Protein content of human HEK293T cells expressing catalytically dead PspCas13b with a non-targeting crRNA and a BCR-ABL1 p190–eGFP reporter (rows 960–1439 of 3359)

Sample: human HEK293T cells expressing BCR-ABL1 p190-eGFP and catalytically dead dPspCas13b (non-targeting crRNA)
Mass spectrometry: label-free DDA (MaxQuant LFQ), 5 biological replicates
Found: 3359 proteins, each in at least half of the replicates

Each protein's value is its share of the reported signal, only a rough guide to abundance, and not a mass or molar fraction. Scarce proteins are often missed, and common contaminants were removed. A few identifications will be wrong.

gene name,accession,share (ppm),found in
LSM6,P62312,140,5/5
EMD,P50402,140,5/5
CHRAC1,Q9NRG0,140,5/5
CALM3/CALM2/CALM1,P0DP25,140,5/5
G3BP2,Q9UN86,140,5/5
ATL3,Q6DD88,140,5/5
MGST3,O14880,140,5/5
CHD4,Q14839,140,5/5
THRAP3,Q9Y2W1,140,5/5
TMEM43,Q9BTV4,140,5/5
UQCRB,P14927,140,5/5
CIRBP,Q14011,140,5/5
TK1,P04183,130,5/5
LAMP2,P13473,130,5/5
SCP2,P22307,130,5/5
A0A1V0D974,A0A1V0D974,130,5/5
SEH1L,Q96EE3,130,5/5
ABRACL,Q9P1F3,130,5/5
CUL3,Q13618,130,5/5
ACIN1,Q9UKV3,130,5/5
YTHDF2,Q9Y5A9,130,5/5
DDX50,Q9BQ39,130,5/5
MTERF3,Q96E29,130,5/5
CCAR2,Q8N163,130,5/5
NDUFA6,P56556,130,5/5
SAE1,Q9UBE0,130,5/5
HDAC2,Q92769,130,5/5
NDUFS2,O75306,130,5/5
PGAM5,Q96HS1,130,5/5
MTA2,O94776,130,5/5
SCAMP3,O14828,130,5/5
ARF5,P84085,130,5/5
PWP2,Q15269,130,5/5
SIGMAR1,Q99720,130,5/5
FUBP3,Q96I24,130,5/5
PRKAR2A,P13861,130,5/5
SRPK1,Q96SB4,130,5/5
SRSF5,Q13243,130,5/5
SNW1,Q13573,130,5/5
UFM1,P61960,130,4/5
NDUFA9,Q16795,130,5/5
ELOC,Q15369,130,5/5
MYH14,Q7Z406,130,4/5
GTPBP4,Q9BZE4,130,5/5
TBCE,Q15813,130,5/5
PPAT,Q06203,130,5/5
VAPA,Q9P0L0,130,5/5
BLVRA,P53004,130,5/5
AP1B1,Q10567,130,5/5
DBN1,Q16643,130,5/5
H1-0,P07305,130,5/5
UROD,P06132,130,5/5
CISD2,Q8N5K1,130,5/5
CHERP,Q8IWX8,130,5/5
BAG6,P46379,130,5/5
ACADM,P11310,130,5/5
NIP7,Q9Y221,130,5/5
AASDHPPT,Q9NRN7,130,5/5
PIN1,Q13526,130,5/5
HMGN5,P82970,130,5/5
METAP2,P50579,130,5/5
EHD1/EHD3,Q9H4M9,130,5/5
DCAF1,Q9Y4B6,130,5/5
RRP12,Q5JTH9,130,5/5
XPOT,O43592,130,5/5
BYSL,Q13895,130,5/5
CTTN,Q14247,130,5/5
RNH1,P13489,130,5/5
PPIH,O43447,130,5/5
DYNC1LI1,Q9Y6G9,130,5/5
SMC4,Q9NTJ3,130,5/5
COX6B1,P14854,130,5/5
RAB14,P61106,130,5/5
PPM1F,P49593,130,5/5
MANF,P55145,130,5/5
LRRC47,Q8N1G4,130,5/5
CBX1,P83916,130,5/5
IGF2BP3,O00425,130,5/5
TOP2B,Q02880,130,5/5
UPF1,Q92900,130,5/5
CORO1B,Q9BR76,130,5/5
COPS6,Q7L5N1,120,5/5
TTLL12,Q14166,120,5/5
POLE3,Q9NRF9,120,5/5
ITPA,Q9BY32,120,5/5
PPM1G,O15355,120,5/5
PPP1CB,P62140,120,5/5
DCTN2,Q13561,120,5/5
PFKM,P08237,120,5/5
LARP1,Q6PKG0,120,5/5
ACOT7,O00154,120,5/5
GATD3,H7C1F6,120,5/5
PACSIN2,Q9UNF0,120,5/5
CNN3,Q15417,120,5/5
CBX5,P45973,120,5/5
GLUL,P15104,120,5/5
AK1,P00568,120,5/5
MPI,P34949,120,5/5
COPG1,Q9Y678,120,5/5
CMPK1,P30085,120,5/5
GSR,P00390,120,5/5
UBE2E2/UBE2E3,Q96LR5,120,5/5
EPB41L2,O43491,120,5/5
TBRG4,Q969Z0,120,5/5
SEPTIN11,Q9NVA2,120,5/5
MTDH,Q86UE4,120,5/5
PPP2R2A,P63151,120,5/5
POLD1,P28340,120,5/5
TECR,Q9NZ01,120,5/5
UQCR10,Q9UDW1,120,5/5
WDR36,Q8NI36,120,5/5
TFRC,P02786,120,5/5
SRPRA,P08240,120,5/5
UBXN1,Q04323,120,5/5
GLOD4,Q9HC38,120,5/5
KDELR1,P24390,120,5/5
TUBB6,Q9BUF5,120,5/5
CPSF7,Q8N684,120,5/5
LAMTOR3,Q9UHA4,120,5/5
XPO5,Q9HAV4,120,5/5
HUWE1,Q7Z6Z7,120,5/5
MRPS34,P82930,120,5/5
UBE2K,P61086,120,5/5
TPR,P12270,120,5/5
PRPF40A,O75400,120,5/5
PSPC1,Q8WXF1,120,5/5
TBL3,Q12788,120,5/5
SAMHD1,Q9Y3Z3,120,5/5
DTYMK,P23919,120,5/5
IQGAP1,P46940,120,5/5
ENY2,Q9NPA8,120,5/5
GSS,P48637,120,5/5
RNPEP,Q9H4A4,120,5/5
VAT1,Q99536,120,5/5
PDCD6IP,Q8WUM4,120,5/5
MKI67,P46013,120,5/5
AKR7A2,O43488,120,5/5
TBCB,Q99426,120,5/5
SEC22B,O75396,120,5/5
PTRH2,Q9Y3E5,120,5/5
UTP4,Q969X6,120,5/5
METAP1,P53582,120,5/5
PGRMC1,O00264,120,5/5
ARCN1,P48444,120,5/5
NCSTN,Q92542,120,5/5
TPP1,O14773,120,5/5
PES1,O00541,120,5/5
LMNA,P02545,120,5/5
ABCF1,Q8NE71,120,5/5
CUL4B,Q13620,120,5/5
SMS,P52788,120,5/5
UBQLN1,Q9UMX0,110,5/5
PHPT1,Q9NRX4,110,5/5
PIGT,Q969N2,110,5/5
NOC2L,Q9Y3T9,110,5/5
GPS1,Q13098,110,5/5
PCNP,Q8WW12,110,5/5
MPST,P25325,110,5/5
EMC1,Q8N766,110,5/5
RRM2,P31350,110,5/5
GSTM2,P28161,110,5/5
CYP51A1,Q16850,110,5/5
VPS29,Q9UBQ0,110,5/5
SRP54,P61011,110,5/5
POLA2,Q14181,110,5/5
RALY,Q9UKM9,110,5/5
SURF4,O15260,110,5/5
DNMT1,P26358,110,5/5
UCK2,Q9BZX2,110,5/5
ALDH5A1,P51649,110,5/5
ISYNA1,Q9NPH2,110,5/5
HK2,P52789,110,5/5
DDX60,Q8IY21,110,5/5
UNC45A,Q9H3U1,110,5/5
CIAPIN1,Q6FI81,110,5/5
SDHC,Q99643,110,5/5
LONP1,P36776,110,5/5
GNPNAT1,Q96EK6,110,5/5
PCBD1,P61457,110,5/5
EXOSC7,Q15024,110,5/5
ME2,P23368,110,5/5
GTF2F2,P13984,110,5/5
ACTL6A,O96019,110,5/5
ANKRD17,O75179,110,5/5
WDR43,Q15061,110,5/5
UBA2,Q9UBT2,110,5/5
ENOPH1,Q9UHY7,110,5/5
HMOX2,P30519,110,5/5
COX15,Q7KZN9,110,5/5
WDR18,Q9BV38,110,5/5
TARBP2,Q15633,110,5/5
IDH3G,P51553,110,5/5
UBE2T,Q9NPD8,110,5/5
SUGT1,Q9Y2Z0,110,5/5
RPF2,Q9H7B2,110,5/5
KIF23,Q02241,110,5/5
COPS7B,Q9H9Q2,110,5/5
WDR3,Q9UNX4,110,5/5
NCBP1,Q09161,110,5/5
M0QYT0,M0QYT0,110,5/5
HSPA4L,O95757,110,5/5
BLMH,Q13867,110,5/5
MAZ,P56270,110,5/5
TUFT1,Q9NNX1,110,5/5
TMED7,Q9Y3B3,110,5/5
PDPR,Q8NCN5,110,5/5
POLR1C,O15160,110,5/5
DDX10,Q13206,110,5/5
DNM2,P50570,110,5/5
APMAP,Q9HDC9,110,5/5
PRPSAP2,O60256,110,5/5
SRSF11,Q05519,110,5/5
WDR75,Q8IWA0,110,5/5
TOMM70,O94826,110,5/5
SNX3,O60493,110,5/5
ZC3H15,Q8WU90,110,5/5
ATP6V1B2,P21281,110,5/5
IK,Q13123,110,5/5
USP14,P54578,110,5/5
MESD,Q14696,110,5/5
PPIL1,Q9Y3C6,110,5/5
DDX19A,Q9NUU7,110,5/5
ARPC3,O15145,110,5/5
TIMM13,Q9Y5L4,110,5/5
SMC3,Q9UQE7,110,5/5
BOP1,Q14137,110,5/5
TRMT10C,Q7L0Y3,110,5/5
RBM12B,Q8IXT5,110,5/5
ZNF326,Q5BKZ1,110,5/5
CHUK,O15111,110,5/5
KPNA4,O00629,110,5/5
GNPDA1,P46926,110,5/5
MRPL4,Q9BYD3,110,5/5
ARL8B,Q9NVJ2,110,5/5
HEATR1,Q9H583,110,5/5
ECH1,Q13011,110,5/5
COPS2,P61201,110,5/5
DENR,O43583,110,5/5
RDX,P35241,110,5/5
NUP93,Q8N1F7,110,5/5
HADHB,P55084,100,5/5
RTN4,Q9NQC3,100,5/5
IDH3B,O43837,100,5/5
SEC63,Q9UGP8,100,5/5
PDCD6,O75340,100,5/5
P3H1,Q32P28,100,5/5
UBTF,P17480,100,5/5
JPT2,Q9H910,100,5/5
ADAR,P55265,100,5/5
CHMP4B,Q9H444,100,5/5
STUB1,Q9UNE7,100,5/5
RAB1A,P62820,100,5/5
NCLN,Q969V3,100,5/5
VPS35,Q96QK1,100,5/5
PTCD3,Q96EY7,100,5/5
VPS4A,Q9UN37,100,5/5
PPP1R8,Q12972,100,5/5
SRRT,Q9BXP5,100,5/5
NTPCR,Q9BSD7,100,5/5
RFC5,P40937,100,5/5
FAM98B,Q52LJ0,100,5/5
EXOSC6,Q5RKV6,100,5/5
UBA3,Q8TBC4,100,5/5
HP1BP3,Q5SSJ5,100,5/5
NUP155,O75694,100,5/5
PKN2,Q16513,100,5/5
SRP68,Q9UHB9,100,5/5
PPIL4,Q8WUA2,100,5/5
PREP,P48147,100,5/5
RPS6KA3,P51812,100,5/5
TMED2,Q15363,100,5/5
TSNAX,Q99598,100,5/5
CTSD,P07339,100,5/5
MTX1,Q13505,100,5/5
COPG2,Q9UBF2,100,5/5
HDGFL2,Q7Z4V5,100,5/5
SF3B4,Q15427,100,5/5
WDR82,Q6UXN9,100,5/5
PLRG1,O43660,100,5/5
GRWD1,Q9BQ67,100,5/5
ERO1A,Q96HE7,100,5/5
SIN3A,Q96ST3,100,5/5
HLA-A,P04439,99,5/5
DDX27,Q96GQ7,99,5/5
CPOX,P36551,99,5/5
SCFD1,Q8WVM8,99,5/5
MIPEP,Q99797,99,5/5
COA7,Q96BR5,99,5/5
DSP,P15924,99,5/5
CTNND1,O60716,99,5/5
HNRNPH2,P55795,99,5/5
TXLNA,P40222,98,5/5
COPS4,Q9BT78,98,5/5
KIFBP,Q96EK5,98,5/5
MAP2K2,P36507,98,5/5
LIG3,P49916,98,5/5
ILKAP,Q9H0C8,98,5/5
ABHD10,Q9NUJ1,98,5/5
IDH2,P48735,98,5/5
PDCD11,Q14690,98,5/5
DNAJC7,Q99615,98,5/5
DNAJB1,P25685,98,5/5
MOB1B/MOB1A,Q7L9L4,98,5/5
SCD,O00767,98,5/5
TSFM,P43897,98,5/5
CLINT1,Q14677,98,5/5
EXOSC9,Q06265,98,5/5
CHCHD3,Q9NX63,98,5/5
ADRM1,Q16186,97,5/5
NOB1,Q9ULX3,97,5/5
GEMIN5,Q8TEQ6,97,5/5
NSFL1C,Q9UNZ2,97,5/5
PSME1,Q06323,97,5/5
NUP37,Q8NFH4,97,5/5
ENAH,Q8N8S7,97,5/5
TXNRD1,Q16881,97,5/5
PSME2,Q9UL46,97,5/5
KPNA6,O60684,97,5/5
SYMPK,Q92797,97,5/5
DPYSL2,Q16555,97,5/5
ARL6IP5,O75915,97,5/5
TRMT112,Q9UI30,97,5/5
ISOC1,Q96CN7,97,5/5
SPTBN1,Q01082,96,5/5
SUPT5H,O00267,96,5/5
FAM98A,Q8NCA5,96,5/5
DAP3,P51398,96,5/5
TPM4,P67936,96,5/5
TOP2A,P11388,96,5/5
NXF1,Q9UBU9,96,5/5
UCHL5,Q9Y5K5,96,5/5
ADK,P55263,96,5/5
KPNA3,O00505,96,5/5
BPTF,Q12830,96,5/5
ATP6V1G1,O75348,96,5/5
TMED5,Q9Y3A6,96,5/5
CAPZA2,P47755,96,5/5
CHTOP,Q9Y3Y2,95,5/5
VAPB,O95292,95,5/5
DHX30,Q7L2E3,95,5/5
SRPRB,Q9Y5M8,95,5/5
MAGED2,Q9UNF1,95,5/5
AGPS,O00116,95,5/5
YKT6,O15498,95,5/5
CNP,P09543,95,5/5
RBM25,P49756,95,5/5
SKIC8,Q9GZS3,95,5/5
MOGS,Q13724,95,5/5
NCAPH,Q15003,95,5/5
RFC3,P40938,94,5/5
PAFAH1B3,Q15102,94,5/5
SRI,P30626,94,5/5
NUP160,Q12769,94,5/5
AP3B1,O00203,94,5/5
UTP14A,Q9BVJ6,94,5/5
ELMOD2,Q8IZ81,94,5/5
EPPK1,P58107,94,4/5
PITPNA,Q00169,94,5/5
CD81,P60033,94,5/5
NOL9,Q5SY16,94,5/5
ADD1,P35611,94,5/5
ARMT1,Q9H993,94,5/5
DDX46,Q7L014,94,5/5
CDH2,P19022,94,5/5
NCAPD2,Q15021,94,5/5
HEBP1,Q9NRV9,93,5/5
LANCL1,O43813,93,5/5
CPNE1,Q99829,93,5/5
KIF2C,Q99661,93,5/5
AP2A2,O94973,93,5/5
TNPO3,Q9Y5L0,93,5/5
SEC23A,Q15436,93,5/5
EXOSC4,Q9NPD3,93,5/5
PMVK,Q15126,93,5/5
FTSJ3,Q8IY81,93,5/5
TIAL1,Q01085,93,5/5
IPO11,Q9UI26,93,5/5
SLC25A4,P12235,93,5/5
UGGT1,Q9NYU2,93,5/5
SLC7A1,P30825,92,5/5
LUC7L3,O95232,92,5/5
VKORC1,Q9BQB6,92,5/5
PGRMC2,O15173,92,5/5
TCOF1,Q13428,92,5/5
SCO1,O75880,92,5/5
EPB41L3,Q9Y2J2,92,5/5
JUP,P14923,92,5/5
POFUT1,Q9H488,92,5/5
PRKACA,P17612,92,5/5
PAFAH1B1,P43034,92,5/5
TCERG1,O14776,92,5/5
SLC7A5,Q01650,92,5/5
SNX2,O60749,92,5/5
ERLIN2,O94905,91,5/5
IDI1,Q13907,91,5/5
GFM1,Q96RP9,91,5/5
SORD,Q00796,91,5/5
U2SURP,O15042,91,5/5
PRKRA,O75569,91,5/5
CFDP1,Q9UEE9,91,5/5
HMGCS1,Q01581,91,5/5
LRATD2,Q96KN1,91,5/5
CZIB,Q9NWV4,91,5/5
RALA,P11233,91,5/5
GTF3C5,Q9Y5Q8,91,5/5
ELOB,Q15370,91,5/5
SERPINB6,P35237,90,5/5
RNF2,Q99496,90,5/5
APEH,P13798,90,5/5
CERS2,Q96G23,90,5/5
AGL,P35573,90,5/5
CSTF1,Q05048,90,5/5
GNAI3,P08754,90,5/5
MRPS17,Q9Y2R5,90,5/5
ACACA,Q13085,90,5/5
THUMPD1,Q9NXG2,90,5/5
GTPBP1,O00178,90,5/5
DLST,P36957,90,5/5
DNAJC9,Q8WXX5,89,5/5
BMS1,Q14692,89,5/5
UAP1,Q16222,89,5/5
RBM12,Q9NTZ6,89,5/5
NMT1,P30419,89,5/5
HIGD1A,Q9Y241,89,5/5
MRPS35,P82673,88,5/5
THOP1,P52888,88,5/5
NUMA1,Q14980,88,5/5
NDUFB10,O96000,88,5/5
MARCKSL1,P49006,88,5/5
IDE,P14735,88,5/5
SEC13,P55735,88,5/5
MYG1,Q9HB07,87,5/5
NSF,P46459,87,5/5
BZW2,Q9Y6E2,87,5/5
PNO1,Q9NRX1,87,5/5
PSPH,P78330,87,5/5
HBS1L,Q9Y450,87,5/5
TUBG1/TUBG2,P23258,87,5/5
NOL6,Q9H6R4,87,5/5
MTREX,P42285,87,5/5
COPS5,Q92905,86,5/5
EPB41,P11171,86,5/5
TTC1,Q99614,86,5/5
SEC31A,O94979,86,5/5
CA8,P35219,86,5/5
INTS3,Q68E01,86,5/5
TIMM17B,O60830,86,5/5
NOC4L,Q9BVI4,86,5/5
RRBP1,Q9P2E9,86,5/5
COPS8,Q99627,86,5/5
MRPS31,Q92665,86,5/5
MRPL39,Q9NYK5,86,5/5
POLR2H,P52434,85,5/5
SMPD4,Q9NXE4,85,5/5
MMGT1,Q8N4V1,85,4/5
CARM1,Q86X55,85,5/5
MAP2K1,Q02750,85,5/5
GYS1,P13807,85,5/5
RRP1,P56182,85,5/5
SYAP1,Q96A49,85,5/5
SNX6,Q9UNH7,85,5/5
CNPY2,Q9Y2B0,85,5/5
LETM1,O95202,85,5/5
DDX20,Q9UHI6,85,5/5
RANBP3,Q9H6Z4,85,5/5
BRD2,P25440,84,5/5
RRS1,Q15050,84,5/5
SAMM50,Q9Y512,84,5/5
LAS1L,Q9Y4W2,84,5/5
TCEA1,P23193,84,5/5
TARS2,Q9BW92,84,5/5
CKS1B,P61024,84,5/5
ALDH1A2,O94788,84,5/5
NCOR1,O75376,84,5/5
NHP2,Q9NX24,84,5/5
UBE2S,Q16763,84,5/5
ABHD14B,Q96IU4,84,5/5
USP10,Q14694,84,5/5
PSMG1,O95456,84,5/5
TST,Q16762,84,5/5